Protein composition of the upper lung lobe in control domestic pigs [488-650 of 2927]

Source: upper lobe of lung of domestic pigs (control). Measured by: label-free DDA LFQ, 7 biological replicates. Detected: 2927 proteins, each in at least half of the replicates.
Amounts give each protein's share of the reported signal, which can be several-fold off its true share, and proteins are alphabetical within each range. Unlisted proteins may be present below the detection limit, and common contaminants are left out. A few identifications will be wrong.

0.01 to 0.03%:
protein ABHD14B (ABHD14B); cytoplasmic aconitate hydratase (ACO1); alpha-centractin (ACTR1A); alpha-adducin (ADD1); alpha-aminoadipic semialdehyde dehydrogenase (ALDH7A1); acidic leucine-rich nuclear phosphoprotein 32 family member A (ANP32A); annexin A7 isoform X2 (ANXA7); AP-2 complex subunit alpha-2 isoform X1 (AP2A2); Apolipoprotein E (APOE); coatomer subunit delta (ARCN1); ADP-ribosylation factor 4 (ARF4); rho GTPase-activating protein 1 isoform X2 (ARHGAP1); Sarcoplasmic/endoplasmic reticulum calcium ATPase 2 (ATP2A2); ATP synthase subunit d, mitochondrial (ATP5PD); ATP synthase peripheral stalk subunit OSCP, mitochondrial (ATP5PO); V-type proton ATPase catalytic subunit A (ATP6V1A).
Azurocidin (AZU1); Beta-2-microglobulin (B2M); B-cell receptor-associated protein 31 isoform X2 (BCAP31); biglycan isoform X2 (BGN); carbonic anhydrase 4 precursor (CA4); macrophage-capping protein (CAPG); F-actin-capping protein subunit alpha-2 (CAPZA2); protein kinase C delta-binding protein (CAVIN3); hsp90 co-chaperone Cdc37 (CDC37); liver carboxylesterase isoform X1 (CES1); Creatine kinase B-type (CKB); collagen alpha-1(XVIII) chain isoform X8 (COL18A1); collagen alpha-1(IV) chain (COL4A1); collagen alpha-2(IV) chain (COL4A2); Coatomer subunit beta (COPB1); coatomer subunit beta (COPB2).
coatomer subunit gamma-1 (COPG1); coronin-1C (CORO1C); Alpha-crystallin B chain (CRYAB); src substrate cortactin isoform X2 (CTTN); Cytochrome b5 (CYB5A); cytoplasmic FMR1-interacting protein 1 (CYFIP1); aspartate--tRNA ligase, cytoplasmic isoform X1 (DARS1); drebrin-like protein isoform X2 (DBNL); dynactin subunit 1 isoform X11 (DCTN1); Dynactin subunit 2 (DCTN2); DNA damage-binding protein 1 (DDB1); ATP-dependent RNA helicase DDX1 (DDX1); protein diaphanous homolog 1 isoform X2 (DIAPH1); Dihydrolipoyl dehydrogenase, mitochondrial (DLD); Dipeptidyl peptidase 4 (DPP4); Destrin (DSTN).
EH domain-containing protein 1 (EHD1); EH domain-containing protein 4 (EHD4); Eukaryotic translation initiation factor 2 subunit 3 (EIF2S3); eukaryotic initiation factor 4A-II (EIF4A2); eukaryotic translation initiation factor 4H isoform 2 (EIF4H); ELAV-like protein 1 (ELAVL1); EMILIN-1 isoform X1 (EMILIN1); Epoxide hydrolase 1 (EPHX1); electron transfer flavoprotein subunit alpha, mitochondrial (ETFA); coagulation factor XIII A chain (F13A1); Fumarate hydratase, mitochondrial (FH); peptidyl-prolyl cis-trans isomerase FKBP4 (FKBP4); Flavin-containing monooxygenase 1 (FMO1); RNA-binding protein FUS isoform X1 (FUS); Galactose mutarotase (GALM); ES1 protein homolog, mitochondrial (GATD3).
glyoxalase domain-containing protein 4 (GLOD4); glia maturation factor gamma isoform X1 (GMFG); guanine nucleotide-binding protein G(I)/G(S)/G(T) subunit beta-2 (GNB2); Aspartate aminotransferase, cytoplasmic (GOT1); glycogenin-1 isoform X2 (GYG1); trifunctional enzyme subunit beta, mitochondrial (HADHB); vigilin (HDLBP); hepatocyte growth factor-regulated tyrosine kinase substrate isoform X4 (HGS); heterogeneous nuclear ribonucleoprotein U-like protein 2 (HNRNPUL2); heterochromatin protein 1-binding protein 3 isoform X1 (HP1BP3); 3-hydroxyacyl-CoA dehydrogenase type-2 isoform X1 (HSD17B10); MICOS complex subunit MIC60 isoform X5 (IMMT); immunoglobulin J chain (JCHAIN); KN motif and ankyrin repeat domain-containing protein 2 isoform X1 (KANK2); kinesin-1 heavy chain (KIF5B); kinectin isoform X1 (KTN1).
LIM and calponin homology domains-containing protein 1 (LIMCH1); LIM and senescent cell antigen-like-containing domain protein 1 isoform X2 (LIMS1); LIM domain only protein 7 isoform X38 (LMO7); lamina-associated polypeptide 2 isoform X1 (LOC100622780); latent-transforming growth factor beta-binding protein 4 (LTBP4); Amine oxidase [flavin-containing] B (MAOB); microtubule-associated protein RP/EB family member 1 isoform X1 (MAPRE1); methyltransferase-like protein 7A (METTL7A); C-1-tetrahydrofolate synthase, cytoplasmic isoform X1 (MTHFD1); nck-associated protein 1 isoform X3 (NCKAP1); nestin (NES); nexilin isoform X5 (NEXN); NPC intracellular cholesterol transporter 2 (NPC2); nuclear pore complex protein Nup107 isoform X1 (NUP107); nuclear transport factor 2 (NUTF2); protein kinase C and casein kinase substrate in neurons protein 2 isoform X1 (PACSIN2).
astrocytic phosphoprotein PEA-15 (PEA15); Platelet endothelial cell adhesion molecule (PECAM1); ATP-dependent 6-phosphofructokinase, liver type (PFKL); Membrane-associated progesterone receptor component 1 (PGRMC1); inorganic pyrophosphatase (PPA1); serine/threonine-protein phosphatase 2A catalytic subunit beta isoform isoform X1 (PPP2CB); peroxiredoxin-4 isoform X1 (PRDX4); cAMP-dependent protein kinase type II-alpha regulatory subunit (PRKAR2A); pre-mRNA-processing-splicing factor 8 (PRPF8); periaxin (PRX); proteasome subunit alpha type-1 (PSMA1); proteasome subunit alpha type-3 (PSMA3); proteasome subunit alpha type-4 (PSMA4); proteasome subunit alpha type-5 (PSMA5); proteasome subunit beta type-1 (PSMB1); 26S proteasome non-ATPase regulatory subunit 2 (PSMD2).
Proteasome activator complex subunit 2 (PSME2); tyrosine-protein phosphatase non-receptor type 6 isoform X2 (PTPN6); Ras-related protein Rab-14 (RAB14); ras-related protein Rab-6A (RAB6A); Radixin (RDX); transforming protein RhoA isoform X1 (RHOA); rho-related GTP-binding protein RhoG isoform X1 (RHOG); aminopeptidase B (RNPEP); 60S ribosomal protein L12 (RPL12); 40S ribosomal protein S2 (RPS2); Small ribosomal subunit protein uS10 (RPS20); 40S ribosomal protein S25 (RPS25); 40S ribosomal protein S7 (RPS7); ruvB-like 2 (RUVBL2); Protein S100-A6 (S100A6); serine--tRNA ligase, cytoplasmic (SARS1).
non-specific lipid-transfer protein (SCP2); retinoid-inducible serine carboxypeptidase (SCPEP1); protein transport protein Sec23A (SEC23A); pigment epithelium-derived factor isoform X1 (SERPINF1); splicing factor 3B subunit 3 (SF3B3); Pulmonary surfactant-associated protein A (SFTPA1); SH3 domain-binding glutamic acid-rich-like protein 3 (SH3BGRL3); MHC class II DR-alpha precursor (SLA-DRA); phosphate carrier protein, mitochondrial (SLC25A3); band 3 anion transport protein isoform X1 (SLC4A1); Na(+)/H(+) exchange regulatory cofactor NHE-RF2 (SLC9A3R2); U5 small nuclear ribonucleoprotein 200 kDa helicase isoform X1 (SNRNP200); sorting nexin-2 isoform X2 (SNX2); sorbin and SH3 domain-containing protein 1 isoform X16 (SORBS1); sorcin isoform 2 (SRI); Serine/arginine-rich splicing factor 1 (SRSF1).
serine/arginine-rich splicing factor 3 (SRSF3); Signal transducer and activator of transcription 3 (STAT3); synemin (SYNM); synaptopodin-2 isoform X1 (SYNPO2); transforming growth factor beta-1-induced transcript 1 protein isoform X1 (TGFB1I1); thrombospondin-1 precursor (THBS1); talin-2 isoform X2 (TLN2); transmembrane protein 43 (TMEM43); tropomodulin-3 (TMOD3); transcription intermediary factor 1-beta isoform X1 (TRIM28); tubulin beta-6 chain (TUBB6); elongation factor Tu, mitochondrial (TUFM); thioredoxin domain-containing protein 5 (TXNDC5); ubiquitin-conjugating enzyme E2 N (UBE2N); UDP-glucose:glycoprotein glucosyltransferase 1 isoform X1 (UGGT1); cytochrome b-c1 complex subunit 1, mitochondrial isoform X4 (UQCRC1).
cytochrome b-c1 complex subunit 2, mitochondrial (UQCRC2); ubiquitin carboxyl-terminal hydrolase 5 isoform X3 (USP5); vasodilator-stimulated phosphoprotein isoform X4 (VASP).